Paracoccidioides brasiliensis PADG_03982, PROTEASOME_ALPHA_1 domain-containing protein

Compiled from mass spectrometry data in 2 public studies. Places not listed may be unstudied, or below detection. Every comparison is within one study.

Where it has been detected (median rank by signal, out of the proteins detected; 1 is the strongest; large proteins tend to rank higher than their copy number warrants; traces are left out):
- yeast cells	#440 of 1200 (1 study)
- cultured cells	#680 of 1800 (1 study)

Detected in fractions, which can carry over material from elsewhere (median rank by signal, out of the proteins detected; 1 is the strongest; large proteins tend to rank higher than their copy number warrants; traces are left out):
- cultured cells, extracellular vesicles	#55 of 660 (1 study)